# Homo sapiens MIS18A Protein Mis18-alpha

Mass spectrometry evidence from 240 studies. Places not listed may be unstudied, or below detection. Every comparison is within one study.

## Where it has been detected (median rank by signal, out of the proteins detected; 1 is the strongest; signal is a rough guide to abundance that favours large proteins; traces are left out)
• embryoid bodies; no. 1100 of 7200 (1 study)
• blastocyst; no. 1500 of 5800 (1 study)
• testis; no. 2000 of 5700 (1 study)
• LPS141 cells; no. 2500 of 8200 (1 study)
• KARPAS-45 cells; no. 1600 of 3400 (1 study)
• U1 cells (Homo sapiens with Human immunodeficiency virus 1); no. 2400 of 6400 (1 study)
• NT2-D1 cells; no. 2100 of 4800 (1 study)
• OCI cells; no. 1500 of 2600 (1 study)
• MOLT-4 cells; no. 2100 of 5000 (1 study)
• NCI-H1975 cells; no. 2700 of 7900 (1 study)
• Jurkat cells; no. 2500 of 6500 (12 studies, middle half 1900 to 3900)
• HEK293T cells; no. 2600 of 7000 (17 studies, middle half 2300 to 3100)
• SNU-C5 cells (Homo sapiens with Escherichia coli); no. 3100 of 9100 (1 study)
• HPB-ALL cells; no. 1900 of 3200 (1 study)
• SNU-C5 cells; no. 2900 of 8000 (1 study)
• BLM cells; no. 2900 of 7700 (1 study)
• 293T cells; no. 2900 of 7600 (1 study)
• 293T cells (Homo sapiens with Severe acute respiratory syndrome coronavirus 2); no. 3000 of 7600 (1 study)
• CD4+ T cells; no. 3000 of 7700 (1 study)
• JJN-3 cells; no. 3200 of 8400 (1 study)
• K562 cells; no. 3000 of 7200 (14 studies, middle half 2300 to 3400)
• CCRF-CEM cells; no. 2100 of 3600 (1 study)
• U937 cells; no. 2700 of 5800 (5 studies, 2200 to 2900)
• 1321N1 cells; no. 3700 of 11000 (1 study)
• embryonic stem cells; no. 3200 of 8100 (4 studies, 2800 to 3300)
• iPSC-derived cardiomyocytes; no. 3400 of 8600 (2 studies, 1800 to 4900)
• SK-MEL-147 cells; no. 3200 of 8000 (1 study)
• PEER cells; no. 2100 of 3400 (1 study)
• HL-60 cells; no. 2800 of 5700 (3 studies, 2300 to 3700)
• MM.1S cells; no. 3200 of 7600 (2 studies, 3100 to 3300)
• induced pluripotent stem cells; no. 3300 of 7800 (10 studies, middle half 3100 to 3500)
• pluripotent stem cells; no. 2800 of 5600 (1 study)
• U2OS cells; no. 3300 of 7400 (7 studies, 1700 to 5900)
• LOUCY cells; no. 2300 of 3600 (1 study)
• A673 cells; no. 3000 of 6300 (1 study)
• iPSC-derived midbrain progenitor cells; no. 3100 of 6700 (1 study)
• trophectoderm-like cells; no. 3600 of 8600 (1 study)
• HAP1 cells; no. 3300 of 7100 (10 studies, middle half 3000 to 3900)
• A431 cells; no. 3500 of 8000 (2 studies, 2900 to 4100)
• MDA-MB-231 cells; no. 3400 of 7700 (5 studies, 2400 to 6400)
• UT-7 cells; no. 3100 of 5900 (1 study)
• BeWo b30 cells; no. 2500 of 4000 (1 study)
• 22Rv1 cells; no. 3300 of 6600 (2 studies, 2600 to 4100)
• Flp-In 293 cells; no. 3600 of 7700 (1 study)
• NCI-H2030 cells; no. 3700 of 7900 (1 study)
• NALM-6 cells; no. 3800 of 8100 (1 study)
• Huh7 cells (Homo sapiens with Severe acute respiratory syndrome coronavirus 2); no. 3700 of 7600 (1 study)
• THP-1 cells; no. 3600 of 7100 (1 study)
• MIA PaCa-2 cells; no. 3400 of 6100 (5 studies, 2300 to 4400)
• osteosarcoma cells; no. 3600 of 7100 (1 study)
• RKO cells; no. 3700 of 7200 (2 studies, 2300 to 5000)
• stem cell-derived cerebral organoids; no. 3200 of 5600 (1 study)
• OCI-Ly1 cells; no. 3900 of 7900 (1 study)
• 2-cell embryo; no. 3500 of 6100 (1 study)
• foreskin fibroblasts; no. 3800 of 7200 (1 study)
• HT-1080 cells; no. 4200 of 8500 (2 studies)
• HEK293 Flp-In cells; no. 4200 of 8400 (1 study)
• germinal vesicle oocytes; no. 3600 of 6000 (1 study)
• SH-SY5Y cells; no. 4500 of 9400 (3 studies, 4400 to 5300)
• cerebral organoids; no. 3400 of 5400 (1 study)
• fibroblasts; no. 4100 of 7600 (1 study)
• UM-UC-3 cells; no. 3400 of 5200 (1 study)
• PANC-1 cells; no. 4200 of 7800 (3 studies, 3900 to 5200)
• KG-1 cells; no. 3700 of 6000 (1 study)
• ovarian clear cell carcinoma cells; no. 3700 of 6100 (1 study)
• KBM-7 cells; no. 4200 of 7500 (1 study)
• hESC-derived organoids; no. 4100 of 7200 (1 study)
• luminal progenitor cells; no. 3700 of 5800 (1 study)
• JeKo-1 cells; no. 3600 of 5500 (1 study)
• giant cell tumor of bone cells; no. 4100 of 7000 (1 study)
• T-ALL cells; no. 4300 of 7500 (1 study)
• HEL cells; no. 3700 of 5500 (1 study)
• HUVEC-CS cells; no. 3800 of 5900 (1 study)
• PLB-985 cells; no. 3800 of 5900 (1 study)
• neural progenitor cells; no. 4300 of 7500 (2 studies)
• LP-1 cells; no. 4500 of 8100 (1 study)
• RC-K8 cells; no. 4400 of 7800 (1 study)
• cancer cell lines; no. 4200 of 6900 (2 studies, 3300 to 5000)
• NCI-H929 cells; no. 4600 of 8500 (1 study)
• HCT116 cells; no. 4100 of 6700 (11 studies, middle half 3300 to 4200)
• MCF-7 cells; no. 4500 of 7800 (6 studies, 2500 to 4900)
• MelJuSo cells; no. 4200 of 6700 (1 study)
• TEX cells; no. 4300 of 6800 (1 study)
• T-REx-293 cells; no. 4400 of 7100 (2 studies, 3500 to 5200)
• OVCAR-8 cells; no. 4200 of 6600 (1 study)
• SUM159PT cells; no. 4200 of 6400 (1 study)
• MDA-MB-468 cells; no. 5400 of 11000 (1 study)
• HepG2 cells; no. 4600 of 7700 (5 studies, 3300 to 5500)
• LM2 cells; no. 4500 of 7400 (1 study)
• RS4;11 cells; no. 4000 of 5800 (1 study)
• A549 cells; no. 4900 of 8700 (2 studies, 3900 to 6000)
• colon cancer cells; no. 4100 of 6100 (1 study)
• HEK293 cells; no. 4500 of 7200 (18 studies, middle half 3600 to 4900)
• lymphoma cell lines; no. 5100 of 9100 (1 study)
• A375 cells; no. 5000 of 8500 (2 studies, 4400 to 5600)
• PEO1 cells; no. 4300 of 6300 (1 study)
• A2780 cells; no. 4700 of 7300 (1 study)
• SW480 cells; no. 5000 of 8200 (4 studies, 3800 to 5500)
• HT-29 cells; no. 4800 of 7500 (3 studies, 2400 to 6100)
• OECM-1 cells; no. 4600 of 6700 (1 study)
• SEM cells; no. 5000 of 8100 (1 study)
• QBI-293 cells; no. 4700 of 7000 (1 study)
• SW620 cells; no. 5100 of 7900 (1 study)
• Huh7 cells; no. 5000 of 7600 (3 studies, 3600 to 6400)
• prostate cancer cells; no. 5700 of 9600 (1 study)
• OV231 cells; no. 4900 of 7200 (1 study)
• bone marrow mesenchymal stem cells; no. 4900 of 7100 (1 study)
• KYSE-270 cells; no. 5300 of 8300 (1 study)
• PC-3 cells; no. 5200 of 7500 (4 studies, 2800 to 5700)
• MAST109 cells; no. 5600 of 8700 (1 study)
• HaCaT cells; no. 5500 of 8400 (3 studies, 3900 to 6100)
• SK-MEL-2 cells; no. 5400 of 8000 (1 study)
• Mast97 cells; no. 5700 of 8700 (1 study)
• Flp-In T-REx 293 cells; no. 5700 of 8300 (1 study)
• SK-MEL-28 cells; no. 6500 of 11000 (1 study)
• COR-L24 cells; no. 5900 of 8500 (1 study)
• DLD-1 cells; no. 6200 of 9300 (2 studies)
• SW1463 cells; no. 6000 of 8600 (1 study)

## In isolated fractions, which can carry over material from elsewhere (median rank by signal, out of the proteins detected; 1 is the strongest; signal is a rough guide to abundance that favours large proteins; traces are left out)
• U2OS cells, nucleus; no. 860 of 3100 (1 study)

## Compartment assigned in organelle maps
• cytosol (UniProt gives nucleus and chromosome); Flp-In 293 cells

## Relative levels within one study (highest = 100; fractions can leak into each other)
• haematopoietic and lymphoid cancer cell lines 100, bone cancer cell lines 85, endometrium cancer cell lines 76, prostate cancer cell lines 74, down to pleura cancer cell lines 24
• HCC1954 cells 100, LCC2 cells 74, MCF7 cells 61, HCC1569 cells 57, down to SK-BR-3 cells 38
• CAL-51 cells 100, HCC1143 cells 95, SUM149PT cells 83, BT-20 cells 71, down to HCC1419 cells 35
• HCC1599 cells 100, MDA-MB-468 cells 80, MDA-MB-453 cells 70, MDA-MB-231 cells 64, down to SUM185PE cells 50
• induced pluripotent stem cells 100, embryoid bodies 74, foreskin fibroblasts 18
• induced pluripotent stem cells 100, RKO cells 40, HT-29 cells 37
• embryonic stem cells 100, embryoid bodies 62, foreskin fibroblasts 34
• embryonic stem cells 100, embryoid bodies 55, foreskin fibroblasts 42
• U-937 cells 100, UT-7 cells 89, KG-1 cells 55, HL-60 cells 54, down to ME-1 cells 12
• Jurkat cells 100, HEK293T cells 95, CAL-33 cells 26, SK-N-AS cells 24
• Jurkat cells 100, K562 cells 73, LPS141 cells 64, NCI-H1975 cells 58, down to SK-MEL-2 cells 12

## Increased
• human 22Rv1 prostate cancer cells vs human RWPE-1 benign prostate epithelial cells | 22Rv1 prostate cancer cells vs benign RWPE-1 cells, both in MEM | quantified only in 22Rv1 (n=3)
• primary B cells isolated from human peripheral blood and cultured | EBV infection (4 days) vs uninfected | 4.1x (n=3)
• primary B cells isolated from human peripheral blood and cultured | EBV infection (7 days) vs uninfected | 3.7x (n=3)
• primary B cells isolated from human peripheral blood and cultured | EBV infection (14 days) vs uninfected | 3.2x (n=3)
• primary B cells isolated from human peripheral blood and cultured | EBV infection (28 days) vs uninfected | 2.8x (n=3)
• human HCT116 colorectal cancer cells | BRG1 knockout after 8 months vs early time point | 1.4x (n=2)
• human HEK293T cells | MLN4924 vs DMSO in complete medium | 2.2x (n=4)
• human HEK293T cells | MLN4924 vs DMSO in cysteine-free medium | 2.5x (n=4)
• human hTERT-RPE-1 cells synchronised with palbociclib | 10 h (G2) vs 0 h after release from palbociclib arrest | 1.8x (n=2)
• human hTERT-RPE-1 cells synchronised with palbociclib | 15 h (M/early G1) vs 0 h after release from palbociclib arrest | 2.2x (n=2)
• human induced pluripotent stem cells 201B7 vs human dermal fibroblasts HDF1388 in culture | iPSC 201B7 vs parental dermal fibroblasts | quantified only in iPSC (n=3)
• human K029A melanoma cells | pitavastatin plus GGPP vs pitavastatin alone, in BRAF-inhibitor resistant cells | 2x (n=3)
• early-stage non-small cell lung cancer tumours | squamous cell carcinoma vs adenocarcinoma | 1.4x (n=32)
• early-stage non-small cell lung cancer tumours | large cell carcinoma vs adenocarcinoma | 1.5x (n=22)
• early-stage non-small cell lung cancer tumours | large cell neuroendocrine carcinoma vs adenocarcinoma | 1.8x (n=10)
• human MEL202 uveal melanoma cells with SF3B1 R625G mutation | talazoparib (50 nM, 48 h) vs DMSO | 1.6x (n=3)
• human OPM2 multiple myeloma cells | 3 nM carfilzomib (16 h) vs DMSO | 1.4x (n=3)
• human PC3 prostate cancer cells vs human RWPE-1 benign prostate epithelial cells | PC3 prostate cancer cells vs benign RWPE-1 cells, both in MEM | quantified only in PC3 (n=3)

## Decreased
• human 1BR3-hTERT immortalized fibroblasts | 6 Gy irradiation (48 h) vs untreated, in PBRM1 knockout cells | 4.1x (n=2)
• human A431 epidermoid carcinoma cells | gefitinib (48 h) vs untreated, both with control siRNA | 1.4x (n=3)
• human A431 epidermoid carcinoma cells | gefitinib (48 h) vs untreated, both with BCL6 siRNA | 1.3x (n=3)
• human A549 lung epithelial cells | A. baumannii outer membrane vesicles (100 μg/ml, 3 h) vs PBS | 1.4x (n=5)
• human A549-ACE2 cells | SARS-CoV-2 infection (24 h) vs uninfected | 1.3x (n=2)
• human BT474 breast cancer cells | 20 µM E2 vs untreated | 4.9x (n=4)
• cultured human cells | covalent PIN1 inhibitor CL41 vs DMSO | 1.4x (n=2)
• cultured human cells (FamB set) | Torin plus ATR inhibitor vs Torin alone | 1.3x (n=4)
• embryoid bodies differentiated from human hi12 iPSCs vs human hi12 induced pluripotent stem cells | embryoid bodies vs iPSCs | 1.3x (n=3)
• embryoid bodies differentiated from human H9 embryonic stem cells vs human H9 embryonic stem cells | embryoid body differentiation vs undifferentiated stem cells | 1.6x (n=3)
• embryoid bodies differentiated from human HS980 embryonic stem cells vs human HS980 embryonic stem cells | embryoid body differentiation vs undifferentiated stem cells | 1.8x (n=3)
• FACS-sorted erythroid cells from in vitro differentiation of human CD34+ hematopoietic stem and progenitor cells | orthochromatic stage vs polychromatophilic stage | 2x (n=4)
• human HCC827 lung adenocarcinoma cells | gefitinib-resistant HCC827/GR vs parental HCC827 | quantified only in HCC827 parental (n=3)
• human HEK293 cells | BI03058451 (1 µM, 24 h) vs DMSO | 1.7x (n=3)
• human HEK293 cells | cycloheximide (100 µg/ml, 24 h) vs DMSO | 1.6x (n=3)
• human HEK293 cells | CC-885 (1 µM, 24 h) vs DMSO | 1.8x (n=3)
• human HEK293 wild-type cells | hypoxia (1% O2, 1 week) vs normoxia (21% O2) | 1.9x (n=3)
• human HEK293T cells | chronic heat stress 39 °C for 4 days vs 37 °C, Hsp90β knockout | 1.6x (n=3)
• human HT-1080 fibrosarcoma cells | RSL3 vs vehicle (DMSO) | 1.3x (n=3)
• human HT29 colorectal cancer cells | PHD2 and GSTP1 double knockout vs control | 3.1x (n=3)
• human Huh7 cells | 10 µM DUBTAC A1 (48 h) vs DMSO | 2.9x (n=3)
• human hiPSC-derived Ngn2-induced neurons vs human hiPSCs | Ngn2-induced neurons (18 days) vs hiPSCs | 10x (n=2)
• H9 human embryonic stem cells differentiating into induced neurons by NGN2 induction | day 1 vs day 0 of neuronal differentiation | 1.5x (n=2)
• H9 human embryonic stem cells differentiating into induced neurons by NGN2 induction | day 2 vs day 0 of neuronal differentiation | 1.3x (n=2)
• H9 human embryonic stem cells differentiating into induced neurons by NGN2 induction | day 4 vs day 0 of neuronal differentiation | 2.9x (n=2)
• H9 human embryonic stem cells differentiating into induced neurons by NGN2 induction | day 6 vs day 0 of neuronal differentiation | 3.4x (n=2); this study has 3 more such comparisons
• human iPSC-derived cells carrying doxycycline-inducible NGN2, cultured feeder-free | day 14 of neuronal induction vs undifferentiated iPSCs | 7.2x (n=3)
• human iPSC-derived cardiomyocytes | day 60 vs day 5 of maturation, wild type | 17x (n=3)
• human iPSC-derived cardiomyocytes | day 60 vs day 5 of maturation, cTnC D65A mutant | 15x (n=3)
• human iPSC-derived endothelial cells vs human induced pluripotent stem cells | iPSC-derived endothelial cells (day 21) vs undifferentiated iPSCs | quantified only in iPSC (n=3)
• human induced pluripotent stem cells differentiated into keratinocytes in culture | day 17 of differentiation vs day 0 | 12x (n=5)
• human KOLF2.1J iPSCs differentiated into neurons in culture | day 3 of neuronal differentiation vs undifferentiated iPSCs | 3.1x (n=5)
• human KOLF2.1J iPSCs differentiated into neurons in culture | day 7 of neuronal differentiation vs undifferentiated iPSCs | quantified only in day 0 (n=5)
• human KOLF2.1J iPSCs differentiated into neurons in culture | day 10 of neuronal differentiation vs undifferentiated iPSCs | quantified only in day 0 (n=5)
• human KOLF2.1J iPSCs differentiated into neurons in culture | day 14 of neuronal differentiation vs undifferentiated iPSCs | quantified only in day 0 (n=5); this study has 2 more such comparisons
• human Ff-I01 iPSCs differentiated into hepatocyte-like cells in 2D culture | day 4 of differentiation vs day 0 iPSCs | 5.3x (n=2)
• human Ff-I01 iPSCs differentiated into hepatocyte-like cells in 2D culture | day 7 of differentiation vs day 0 iPSCs | 2.5x (n=3)
• human Ff-I01 iPSCs differentiated into hepatocyte-like cells in 2D culture | day 9 of differentiation vs day 0 iPSCs | 2.8x (n=3)
• human Ff-I01 iPSCs differentiated into hepatocyte-like cells in 2D culture | day 11 of differentiation vs day 0 iPSCs | 5.8x (n=3); this study has 3 more such comparisons
• human JeKo-1 mantle cell lymphoma cells with CRISPR activation | CTL019 CAR-T cells (3 days) vs no CAR-T cells, non-targeting control | 2.4x (n=3)
• human K029A melanoma cells | pitavastatin (24 h) vs DMSO, in BRAF-inhibitor resistant cells | 1.7x (n=3)
• immortalized human KM155C25 skeletal muscle satellite cells | differentiation day 1 (24 h) vs proliferating myoblasts (day -1) | 3.2x (n=3)
• human MCF7 breast cancer cells | tamoxifen-resistant (TAMR) cells with 4-hydroxytamoxifen vs parental cells in normal medium | 1.9x (n=3)
• human MDA-MB-231 breast cancer cells | CD44 siRNA knockdown vs control | 1.6x (n=3)
• human MDA-MB-231 breast cancer cells | palbociclib (7 days) vs DMSO, in serum-containing medium | 4.6x (n=2)
• human MDA-MB-231 breast cancer cells | palbociclib (7 days) vs DMSO, serum-free medium for the last 24 h | 3.4x (n=3)
• Mel-167 circulating melanoma tumor cell line with doxycycline-inducible CTTN shRNA | doxycycline-induced CTTN knockdown vs uninduced | 3.2x (n=3)
• human MIA PaCa-2 pancreatic cancer cells | JPH203 vs untreated | 1.4x (n=3)
• human MM.1S multiple myeloma cells | palbociclib (24 h) vs DMSO | 2.8x (n=2)
• human MM.1S multiple myeloma cells | YKL-06-102 (24 h) vs DMSO | 2.4x (n=2)
• human MM.1S multiple myeloma cells | E14 (1 µM, 18 h) vs DMSO | 2.5x (n=4)
• human NCI-H1944 lung adenocarcinoma cells | IFN-γ (48 h) vs no IFN-γ, both with negative control siRNA | 1.3x (n=3)
• human NCI-H1944 lung adenocarcinoma cells | IFN-γ (24 h) vs no IFN-γ, both with PTP4A1 siRNA | 1.6x (n=3)
• human NCI-H1944 lung adenocarcinoma cells | IFN-γ (48 h) vs no IFN-γ, both with PTP4A1 siRNA | 2x (n=3)
• human OCI-Ly18 diffuse large B cell lymphoma cells | DOT1L inhibitor plus EZH2 inhibitor vs DMSO | 1.6x (n=4)
• human OMM2.5 uveal melanoma cells expressing Cas9 with a doxycycline-inducible CDS2 sgRNA | doxycycline-induced CDS2 knockout vs DMSO vehicle | 4.4x (n=3)
• human PANC-1 pancreatic cancer cells | RMC-7977 (168 h) vs DMSO | 3.5x (n=3)
• human pancreatic ductal adenocarcinoma cells | sotorasib (3 days) vs DMSO | 1.7x (n=3)
• pancreatic cells differentiated in vitro from human embryonic stem cell line HUES8 | day 59 duct-like organoids vs day 13 pancreatic progenitors | 2.2x (n=3)
• human PaTu-8902 pancreatic cancer cells | 5 uM brequinar (7 days) vs DMSO | 1.5x (n=3)
• human PC3 cells | compound T (48 h) vs DMSO | 5.6x (n=3)
• human RC-K8 lymphoma cell clones | ZNF217 knockout vs wild type | 1.7x (n=4)
• human SH-SY5Y neuroblastoma cells | differentiation for 10 days vs undifferentiated, wild type | quantified only in WT undifferentiated (n=3)
• human SNU-C5 colorectal cancer cells | EPEC-1 TirAA infection (2 h) vs uninfected | 1.3x (n=2)
• human pluripotent stem cells differentiating into cerebral organoids | 8 days vs 0 min of differentiation | 1.5x (n=4)
• human SW1222 colorectal cancer cells | hypoxia vs normoxia, both at pH 6.4 | 4.4x (n=3)
• human SW1222 colorectal cancer cells | acidic pH 6.4 vs pH 7.4, both in hypoxia | 4x (n=3)
• human SW620 colorectal adenocarcinoma cells vs human SW480 colorectal adenocarcinoma cells | SW620 vs SW480 cells | 2.5x (n=3)
• human SW620 colorectal adenocarcinoma cells | Pladienolide B (1.5 nM, 48 h) vs untreated | 1.5x (n=3)
• human U1 promonocytic cells latently infected with HIV-1 | prostratin vs untreated | 1.3x (n=3)
• human U251 glioblastoma cells under continuous temozolomide treatment | temozolomide for 3 days vs untreated | 1.7x (n=5)
• human U251 glioblastoma cells under continuous temozolomide treatment | temozolomide for 6 days vs untreated | 2.3x (n=5)
• human U2OS osteosarcoma cells | Nutlin-3a (24 h) vs DMSO, in parental cells | 2.8x (n=10)
• human U2OS osteosarcoma cells | Nutlin-3a (24 h) vs DMSO, in RFX7 knock-out cells | 2.9x (n=10)

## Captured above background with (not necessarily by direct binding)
• streptavidin pull-downs from human cells expressing miniTurbo-OPTN-GFP | biotin labeling vs no biotin, both after bafilomycin A1 pretreatment | 5.1x (n=4)
• streptavidin pull-downs of biotinylated proteins from human HEK-293T cells transduced with lentiviral constructs | TurboID::SQSTM1 pull-down vs TurboID alone | 5.2x (n=4)
• RIME pull-downs from human MCF-7 cells | ERα pull-down vs IgG, both DMSO-treated | quantified only in ER DMSO (n=4)
• RIME pull-downs from human MCF-7 cells | ERα pull-down vs IgG, both dTRIM24-treated | quantified only in ER dTRIM24 (n=4)
• RIME pull-downs from human MCF7 cells | anti-ER pull-down vs rabbit IgG, both DMSO-treated | quantified only in ER DMSO (n=4)
• RIME pull-downs from human MCF7 cells | anti-ER pull-down vs rabbit IgG, both Nutlin-treated | quantified only in ER Nutlin (n=4)
• streptavidin pull-downs of APEX-biotinylated proteins from tetracycline-induced human U2OS cells under sodium arsenate stress | G3BP1-APEX vs NES-APEX pull-down, both with QUMA-1 and arsenate stress | 2.6x (n=4)
• streptavidin pull-downs after antibody-targeted ProtA-Turbo biotinylation in human U937 cells | H3K9me3-targeted ProtA-Turbo vs IgG-targeted control | quantified only in H3K9me3 targeted (n=3)

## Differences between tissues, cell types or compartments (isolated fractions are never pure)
• Homo sapiens | fibroblasts vs iPSCs | 4.9x lower (n=3)
• Homo sapiens | foreskin fibroblasts vs H9 embryonic stem cells | 2.8x lower (n=3)
• Homo sapiens | foreskin fibroblasts vs HS980 embryonic stem cells | 2.4x lower (n=3)
• Homo sapiens | immortalized HCMEC/D3 cells vs primary HBMVEC | 5.6x higher (n=3)
• human HEK293T cells expressing cleavable epitope-tagged SEC61b | microsomes vs cell lysate | 2.1x lower (n=3)
• Homo sapiens | HT-29 cells vs iPSCs | 2.7x lower (n=3)
• Homo sapiens | HUVECs vs iPSCs | quantified only in iPSC (n=3)
• Homo sapiens | hiPS cells vs HEK293 cells, both carrying inducible KRAB-dCas9 | 2.8x higher (n=3)
• human neural stem cells | nucleus vs whole cell input | 1.7x higher (n=4)
• Homo sapiens | RKO cells vs iPSCs | 2.5x lower (n=3)

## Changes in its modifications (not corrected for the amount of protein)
• K22 acetylation (Q9NYP9): human JJN3 multiple myeloma cells | KANSL2 knockout vs wild type | 1.6x lower (n=4)
• K33 acetylation (Q9NYP9): human HAP1 cells | MS-275 (3 µM, 24 h) vs untreated | 1.5x lower (n=3)
• S233 phosphorylation (Q9NYP9): human pancreatic ductal adenocarcinoma cells | copanlisib plus subasumstat (24 h) vs vehicle control (24 h) | 1.6x lower (n=3)
• S26 phosphorylation (Q9NYP9): human BL-2 Burkitt lymphoma cells | 30 min anti-IgM stimulation vs unstimulated, both with DMSO solvent | 1.7x higher (n=2)
• S29 phosphorylation (Q9NYP9): human BL-2 Burkitt lymphoma cells | 30 min anti-IgM stimulation vs unstimulated, both with DMSO solvent | 1.4x higher (n=2)
• S36 phosphorylation (Q9NYP9): human BL-2 Burkitt lymphoma cells | 30 min anti-IgM stimulation vs unstimulated, both with DMSO solvent | 1.4x higher (n=2)
• S36 phosphorylation (Q9NYP9): human pancreatic ductal adenocarcinoma cells | copanlisib plus subasumstat (24 h) vs vehicle control (24 h) | 1.9x lower (n=3)
• S39 and/or S40 phosphorylation (Q9NYP9): human OVCAR5 ovarian cancer cells | cisplatin for 24 h vs untreated, V5-CT45 cells | 2.6x higher (n=4)
• S39 and/or S40 phosphorylation (Q9NYP9): human PANC-1 pancreatic carcinoma cells | vvDD-IL2 vaccinia virus infection vs mock | 1.3x lower (n=4)
• S40 phosphorylation (Q9NYP9): human RPE1 epithelial cells | DYRK1B-SFB overexpression (doxycycline, 36 h) vs DYRK1B control line | 1.8x lower (n=2)